Title: Liver metabolite changes after three weeks of intermittent fasting in wild-type mice (HILIC, positive mode)

Wild-type mice were switched from free feeding to intermittent fasting for three weeks and compared with mice that stayed on ad libitum feeding. Polar liver extracts were analysed by HILIC LC-MS in positive ion mode. The study reports that this dietary switch triggers hepatocyte proliferation, driven by intestinal FGF15 and local WNT signalling.

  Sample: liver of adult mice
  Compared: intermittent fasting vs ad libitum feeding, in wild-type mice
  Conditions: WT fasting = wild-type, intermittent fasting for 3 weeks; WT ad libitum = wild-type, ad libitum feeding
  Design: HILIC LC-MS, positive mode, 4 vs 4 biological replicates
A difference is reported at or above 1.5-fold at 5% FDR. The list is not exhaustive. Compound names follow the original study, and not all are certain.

Of 163 compounds tested, 19 were higher and 20 lower in “WT fasting” than in “WT ad libitum”.

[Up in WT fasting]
name	factor	replicates_agreeing	q
Equol	9.6x	4/4	0.003
4-Guanidinobutyric acid	5.7x	4/4	0.03
Taurine	5.1x	4/4	0.002
CAR 6:0	5x	4/4	0.03
Putrescine	4.3x	4/4	0.001
PC 18:1_14:0	2.9x	4/4	0.002
CAR 5:0	2.8x	4/4	0.009
Cytosine	2.7x	4/4	0.009
Cystathionine	2.4x	4/4	0.04
Hypotaurine	2.4x	4/4	0.03
CAR 4:0	2.2x	4/4	0.03
LPA 16:0	2.2x	4/4	0.03
N-alpha-Acetyllysine	2x	4/4	0.01
CAR 3:0	1.9x	4/4	0.04
CAR 5:0;OH	1.8x	4/4	0.007
Histidine	1.8x	4/4	0.009
Adenine	1.7x	4/4	0.004
PC 16:0_20:5	1.7x	4/4	0.02
N6-Acetyllysine	1.6x	4/4	0.03

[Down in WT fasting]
compound	factor	replicates_agreeing	q
Histamine	10x	4/4	0.05
Gln-Ala	5.7x	4/4	0.009
N-Acetylhistamine	5x	4/4	0.007
Ophthalmic acid	4.8x	4/4	0.002
Gln-Gly	3.5x	4/4	0.04
Carnosine	3.5x	4/4	0.01
Thiamine monophosphate	2.7x	4/4	0.009
1-Methylhistidine	2.5x	4/4	0.01
Oxindole	2.4x	4/4	0.04
Histidyl-Alanine	2.4x	4/4	0.03
1-Methylhistamine	2.3x	4/4	0.02
Gln-Thr	2.3x	4/4	0.04
Ser-Arg	2.2x	4/4	0.007
3-Methylhistidine	2.1x	4/4	0.03
Arginyl-tyrosine	2x	4/4	0.03
Glutamic acid	1.9x	4/4	0.03
Thiamine	1.7x	4/4	0.03
PC 20:4_20:4	1.6x	4/4	0.03
Tyrosine	1.6x	4/4	0.03
LPC O-18:1	1.6x	4/4	0.05

Taurine, hypotaurine and cystathionine rise together, pointing to greater flux through the transsulfuration and taurine synthesis pathway, and several short-chain acylcarnitines (C3 to C6) also increase. Histamine and its metabolites N-acetylhistamine and 1-methylhistamine fall, as do ophthalmic acid and a group of small dipeptides. Equol is a gut-bacterial product of soy isoflavones in the chow, so its level probably reflects when food was last eaten.